Rattus norvegicus Smim14 – Small integral membrane protein 14 [Q498C7]

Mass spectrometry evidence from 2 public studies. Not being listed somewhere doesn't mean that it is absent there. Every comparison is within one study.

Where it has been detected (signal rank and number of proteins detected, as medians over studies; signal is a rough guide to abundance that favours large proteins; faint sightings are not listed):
- submandibular gland [no. 2400 of 4700 (1 study)]

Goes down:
- 3 days of differentiation vs undifferentiated myoblasts [membrane-enriched fraction of rat L6 myoblast cell line differentiated into myotubes]: 1.5× (n=3)
- 7-day myotubes vs undifferentiated myoblasts [membrane-enriched fraction of rat L6 myoblast cell line differentiated into myotubes]: 1.8× (n=3)